== Pglyrp2 Peptidoglycan recognition protein 2 in Rattus norvegicus [M0R485] ==

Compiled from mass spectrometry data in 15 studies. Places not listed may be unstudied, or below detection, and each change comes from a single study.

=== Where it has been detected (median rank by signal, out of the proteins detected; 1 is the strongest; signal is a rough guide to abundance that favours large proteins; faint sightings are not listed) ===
- blood plasma: no. 93 of 230 (3 studies, 80 to 140)
- urine: no. 450 of 1900 (1 study)
- cerebrospinal fluid: no. 250 of 480 (1 study)
- bronchoalveolar lavage fluid: no. 720 of 1100 (1 study)
- right atrium: no. 2100 of 5700 (1 study)
- lung: no. 2600 of 7600 (2 studies, 2100 to 3200)
- left atrium: no. 2300 of 5600 (1 study)
- heart: no. 2200 of 4600 (3 studies, 2100 to 2200)
- right ventricle: no. 2500 of 5300 (1 study)
- heart left ventricle: no. 2200 of 3900 (1 study)
- left ventricle: no. 2600 of 5400 (1 study)
- liver: no. 2800 of 5900 (2 studies, 2500 to 3200)
- neurointermediate lobe of pituitary: no. 3900 of 7000 (1 study)

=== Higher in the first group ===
- 6 h after oleic acid vs before treatment [lung tissue of rats]: 2.7x (n=3)
- cryoapplication spinal cord injury site vs intact (15 h) [spinal cord of adult Sprague-Dawley rats]: 9.2x (n=2)